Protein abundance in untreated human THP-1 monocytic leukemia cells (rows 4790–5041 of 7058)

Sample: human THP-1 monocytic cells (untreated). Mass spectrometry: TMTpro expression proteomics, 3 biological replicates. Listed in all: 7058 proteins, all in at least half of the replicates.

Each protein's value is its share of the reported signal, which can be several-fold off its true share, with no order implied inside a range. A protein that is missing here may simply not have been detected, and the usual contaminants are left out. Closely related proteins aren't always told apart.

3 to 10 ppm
• ABL1, Tyrosine-protein kinase ABL1
• ABRAXAS1, BRCA1-A complex subunit Abraxas 1
• ACTG2, Actin, gamma-enteric smooth muscle
• AFG1L, AFG1-like ATPase
• AGO1, Protein argonaute-1
• AHCYL2, Adenosylhomocysteinase 3
• ALDH3A2, Aldehyde dehydrogenase family 3 member A2
• ALG2, Alpha-1,3/1,6-mannosyltransferase ALG2
• ALKBH3, Alpha-ketoglutarate-dependent dioxygenase alkB homolog 3
• ANKRD52, Serine/threonine-protein phosphatase 6 regulatory ankyrin repeat subunit C
• AP3S2, AP-3 complex subunit sigma-2
• APOL2, Apolipoprotein L2
• APOO, MICOS complex subunit MIC26
• ARAF, Serine/threonine-protein kinase A-Raf
• ARF5, ADP-ribosylation factor 5
• ARF6, ADP-ribosylation factor 6
• ATG13, Autophagy-related protein 13
• ATRIP, ATR-interacting protein
• BCL2, Apoptosis regulator Bcl-2
• BOLA3, BolA-like protein 3
• BRPF3, Bromodomain and PHD finger-containing protein 3
• C16orf54, Transmembrane protein C16orf54
• C2orf76, UPF0538 protein C2orf76
• C6orf120, UPF0669 protein C6orf120
• C6orf89, Bombesin receptor-activated protein C6orf89
• CAMK2G, Calcium/calmodulin-dependent protein kinase type II subunit gamma
• CANT1, Soluble calcium-activated nucleotidase 1
• CASP2, Caspase-2
• CD276, CD276 antigen
• CDAN1, Codanin-1
• CDK10, Cyclin-dependent kinase 10
• CEBPG, CCAAT/enhancer-binding protein gamma
• CENPS, Centromere protein S
• CENPU, Centromere protein U
• CEP295, Centrosomal protein of 295 kDa
• CHCHD10, Coiled-coil-helix-coiled-coil-helix domain-containing protein 10, mitochondrial
• CHM, Rab proteins geranylgeranyltransferase component A 1
• CHST14, Carbohydrate sulfotransferase 14
• CIR1, Corepressor interacting with RBPJ 1
• CKAP2L, Cytoskeleton-associated protein 2-like
• CNK3/IPCEF1, CNK3/IPCEF1 fusion protein
• COA1, Cytochrome c oxidase assembly factor 1 homolog
• COG7, Conserved oligomeric Golgi complex subunit 7
• COMMD4, COMM domain-containing protein 4
• COQ8A, Atypical kinase COQ8A, mitochondrial
• COX5A, Cytochrome c oxidase subunit 5A, mitochondrial
• CPS1, Carbamoyl-phosphate synthase [ammonia], mitochondrial
• CTBS, Di-N-acetylchitobiase
• CTU1, Cytoplasmic tRNA 2-thiolation protein 1
• CYBA, Cytochrome b-245 light chain
• CYHR1, Cysteine and histidine-rich protein 1
• DCTN5, Dynactin subunit 5
• DDB2, DNA damage-binding protein 2
• DEGS1, Sphingolipid delta(4)-desaturase DES1
• DENND4B, DENN domain-containing protein 4B
• DESI1, Desumoylating isopeptidase 1
• DGKA, Diacylglycerol kinase alpha
• DPYD, Dihydropyrimidine dehydrogenase [NADP(+)]
• DTNBP1, Dysbindin
• DTWD2, tRNA-uridine aminocarboxypropyltransferase 2
• DVL2, Segment polarity protein dishevelled homolog DVL-2
• DXO, Decapping and exoribonuclease protein
• ECSIT, Evolutionarily conserved signaling intermediate in Toll pathway, mitochondrial
• EED, Polycomb protein EED
• ERGIC1, Endoplasmic reticulum-Golgi intermediate compartment protein 1
• ERI3, ERI1 exoribonuclease 3
• EVI2B, Protein EVI2B
• EXD2, Exonuclease 3'-5' domain-containing protein 2
• EXOC2, Exocyst complex component 2
• F11R, Junctional adhesion molecule A
• F13A1, Coagulation factor XIII A chain
• FAM83H, Protein FAM83H
• FBXO5, F-box only protein 5
• FEM1A, Protein fem-1 homolog A
• FILIP1L, Filamin A-interacting protein 1-like
• FKBPL, FK506-binding protein-like
• FOXJ3, Forkhead box protein J3
• FOXO3, Forkhead box protein O3
• GFI1, Zinc finger protein Gfi-1
• GLRX5, Glutaredoxin-related protein 5, mitochondrial
• GPCPD1, Glycerophosphocholine phosphodiesterase GPCPD1
• HERC1, Probable E3 ubiquitin-protein ligase HERC1
• HIVEP3, Transcription factor HIVEP3
• HLA-H, Putative HLA class I histocompatibility antigen, alpha chain H
• HPCAL1, Hippocalcin-like protein 1
• HPS6, BLOC-2 complex member HPS6
• IGF2BP1, Insulin-like growth factor 2 mRNA-binding protein 1
• IMPACT, Protein IMPACT
• INO80, Chromatin-remodeling ATPase INO80
• INPP4A, Inositol polyphosphate-4-phosphatase type I A
• IQGAP2, Ras GTPase-activating-like protein IQGAP2
• IRAK1, Interleukin-1 receptor-associated kinase 1
• ITPRID2, Protein ITPRID2
• JAK1, Tyrosine-protein kinase JAK1
• KCTD10, BTB/POZ domain-containing adapter for CUL3-mediated RhoA degradation protein 3
• KIF14, Kinesin-like protein KIF14
• KIF21A, Kinesin-like protein KIF21A
• KLF16, Krueppel-like factor 16
• KLHL26, Kelch-like protein 26
• LAGE3, EKC/KEOPS complex subunit LAGE3
• LAMC1, Laminin subunit gamma-1
• LMBRD1, Lysosomal cobalamin transport escort protein LMBD1
• LMF2, Lipase maturation factor 2
• LRRC41, Leucine-rich repeat-containing protein 41
• MADD, MAP kinase-activating death domain protein
• MAGT1, Dolichyl-diphosphooligosaccharide--protein glycosyltransferase subunit MAGT1
• MAP3K4, Mitogen-activated protein kinase kinase kinase 4
• MAP4K5, Mitogen-activated protein kinase kinase kinase kinase 5
• MBD1, Methyl-CpG-binding domain protein 1
• MCL1, Induced myeloid leukemia cell differentiation protein Mcl-1
• MDP1, Magnesium-dependent phosphatase 1
• MGAT1, Alpha-1,3-mannosyl-glycoprotein 2-beta-N-acetylglucosaminyltransferase
• MIB1, E3 ubiquitin-protein ligase MIB1
• MIOS, GATOR2 complex protein MIOS
• MITD1, MIT domain-containing protein 1
• MLLT1, Protein ENL
• MOB3A, MOB kinase activator 3A
• MRGBP, MRG/MORF4L-binding protein
• MRPS21, Small ribosomal subunit protein bS21m
• MSL3, MSL complex subunit 3
• MTIF3, Translation initiation factor IF-3, mitochondrial
• MTO1, 5-taurinomethyluridine-[tRNA] synthase subunit MTO1, mitochondrial
• MYO1E, Unconventional myosin-Ie
• NACC2, Nucleus accumbens-associated protein 2
• NANP, N-acylneuraminate-9-phosphatase
• NAT1, Arylamine N-acetyltransferase 1
• NCOA7, Nuclear receptor coactivator 7
• NDUFAF3, NADH dehydrogenase [ubiquinone] 1 alpha subcomplex assembly factor 3
• NFATC2IP, NFATC2-interacting protein
• NFKBIE, NF-kappa-B inhibitor epsilon
• NME7, Nucleoside diphosphate kinase homolog 7
• NMNAT3, Nicotinamide/nicotinic acid mononucleotide adenylyltransferase 3
• NOCT, Nocturnin
• NOTCH1, Neurogenic locus notch homolog protein 1
• NSMCE1, Non-structural maintenance of chromosomes element 1 homolog
• NSMCE4A, Non-structural maintenance of chromosomes element 4 homolog A
• NSUN6, tRNA (cytosine(72)-C(5))-methyltransferase NSUN6
• NTAN1, Protein N-terminal asparagine amidohydrolase
• OCLN, Occludin
• OGFOD3, 2-oxoglutarate and iron-dependent oxygenase domain-containing protein 3
• OGN, Mimecan
• ORC4, Origin recognition complex subunit 4
• P2RX4, P2X purinoceptor 4
• PALM, Paralemmin-1
• PARD3, Partitioning defective 3 homolog
• PDE1B, Dual specificity calcium/calmodulin-dependent 3',5'-cyclic nucleotide phosphodiesterase 1B
• PEX19, Peroxisomal biogenesis factor 19
• PEX3, Peroxisomal biogenesis factor 3
• PHACTR4, Phosphatase and actin regulator 4
• PHF20L1, PHD finger protein 20-like protein 1
• PLS1, Plastin-1
• POLB, DNA polymerase beta
• POLR3B, DNA-directed RNA polymerase III subunit RPC2
• POLR3C, DNA-directed RNA polymerase III subunit RPC3
• POLR3K, DNA-directed RNA polymerase III subunit RPC10
• POP4, Ribonuclease P protein subunit p29
• PPFIBP2, Liprin-beta-2
• PRELID1, PRELI domain-containing protein 1, mitochondrial
• PRPF18, Pre-mRNA-splicing factor 18
• PSMC3IP, Homologous-pairing protein 2 homolog
• PTTG1, Securin
• QSER1, Glutamine and serine-rich protein 1
• RAB22A, Ras-related protein Rab-22A
• RAB23, Ras-related protein Rab-23
• RAB29, Ras-related protein Rab-7L1
• RAB3IL1, Guanine nucleotide exchange factor for Rab-3A
• RABAC1, Prenylated Rab acceptor protein 1
• RAD51, DNA repair protein RAD51 homolog 1
• RAD54L2, Helicase ARIP4
• RAMAC, RNA guanine-N7 methyltransferase activating subunit
• RANBP6, Ran-binding protein 6
• RAPGEF1, Rap guanine nucleotide exchange factor 1
• RASA1, Ras GTPase-activating protein 1
• RBMX2, RNA-binding motif protein, X-linked 2
• RC3H1, Roquin-1
• REPIN1, DNA-binding protein REPIN1
• RER1, Protein RER1
• RFXAP, Regulatory factor X-associated protein
• RGL2, Ral guanine nucleotide dissociation stimulator-like 2
• RGS14, Regulator of G-protein signaling 14
• RIOK2, Serine/threonine-protein kinase RIO2
• RNF2, E3 ubiquitin-protein ligase RING2
• RNF7, RING-box protein 2
• RRM2B, Ribonucleoside-diphosphate reductase subunit M2 B
• RTN4IP1, NAD(P)H oxidoreductase RTN4IP1, mitochondrial
• RUNX2, Runt-related transcription factor 2
• SECISBP2, Selenocysteine insertion sequence-binding protein 2
• SEPTIN10, Septin-10
• SETD7, Histone-lysine N-methyltransferase SETD7
• SIAE, Sialate O-acetylesterase
• SIK3, Serine/threonine-protein kinase SIK3
• SIMC1, SUMO-interacting motif-containing protein 1
• SKA3, Spindle and kinetochore-associated protein 3
• SLC27A3, Long-chain fatty acid transport protein 3
• SLC30A9, Proton-coupled zinc antiporter SLC30A9, mitochondrial
• SLC39A14, Metal cation symporter ZIP14
• SLC7A6OS, Probable RNA polymerase II nuclear localization protein SLC7A6OS
• SMAD1, Mothers against decapentaplegic homolog 1
• SMIM20, Small integral membrane protein 20
• SNIP1, Smad nuclear-interacting protein 1
• SPG7, Mitochondrial inner membrane m-AAA protease component paraplegin
• SRSF8, Serine/arginine-rich splicing factor 8
• STK11, Serine/threonine-protein kinase STK11
• STX16, Syntaxin-16
• STX3, Syntaxin-3
• STX5, Syntaxin-5
• STX8, Syntaxin-8
• SUN1, SUN domain-containing protein 1
• SVIL, Supervillin
• SVIP, Small VCP/p97-interacting protein
• SYNGR1, Synaptogyrin-1
• SYNJ1, Synaptojanin-1
• SYVN1, E3 ubiquitin-protein ligase synoviolin
• TAF7, Transcription initiation factor TFIID subunit 7
• TCIRG1, V-type proton ATPase 116 kDa subunit a 3
• TEX10, Testis-expressed protein 10
• TIMM10B, Mitochondrial import inner membrane translocase subunit Tim10 B
• TIMM29, Mitochondrial import inner membrane translocase subunit Tim29
• TIMM9, Mitochondrial import inner membrane translocase subunit Tim9
• TMEM230, Transmembrane protein 230
• TMOD1, Tropomodulin-1
• TMUB2, Transmembrane and ubiquitin-like domain-containing protein 2
• TNFAIP8L2, Tumor necrosis factor alpha-induced protein 8-like protein 2
• TNRC6A, Trinucleotide repeat-containing gene 6A protein
• TPM1, Tropomyosin alpha-1 chain
• TPRN, Taperin
• TRAPPC12, Trafficking protein particle complex subunit 12
• TRIM11, E3 ubiquitin-protein ligase TRIM11
• TRIM44, Tripartite motif-containing protein 44
• TTC39C, Tetratricopeptide repeat protein 39C
• TTI1, TELO2-interacting protein 1 homolog
• TXNL4B, Thioredoxin-like protein 4B
• UBIAD1, UbiA prenyltransferase domain-containing protein 1
• UPRT, Uracil phosphoribosyltransferase homolog
• UQCR10, Cytochrome b-c1 complex subunit 9
• USP24, Ubiquitin carboxyl-terminal hydrolase 24
• USP3, Ubiquitin carboxyl-terminal hydrolase 3
• UTP25, U3 small nucleolar RNA-associated protein 25 homolog
• VHL, von Hippel-Lindau disease tumor suppressor
• WDFY2, WD repeat and FYVE domain-containing protein 2
• WDR13, WD repeat-containing protein 13
• WRAP53, Telomerase Cajal body protein 1
• WWP2, NEDD4-like E3 ubiquitin-protein ligase WWP2
• XIAP, E3 ubiquitin-protein ligase XIAP
• XYLB, Xylulose kinase
• YAF2, YY1-associated factor 2
• ZFYVE19, Abscission/NoCut checkpoint regulator
• ZNF114, Zinc finger protein 114
• ZNF239, Zinc finger protein 239
• ZNF350, Zinc finger protein 350
• ZNF556, Zinc finger protein 556
• ZNF670, Zinc finger protein 670